PC P-28:0

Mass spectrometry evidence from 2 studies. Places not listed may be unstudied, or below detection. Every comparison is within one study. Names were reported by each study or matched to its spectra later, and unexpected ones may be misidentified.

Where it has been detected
• BT-549 cells (Homo sapiens) [1 study]
• 22Rv1 cells (Homo sapiens) [1 study]

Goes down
• human BT-549 breast cancer cells | eleostearic acid (25 µM, 8 h) vs vehicle, both with ACSL1 siRNA | 1.8-fold (n=3)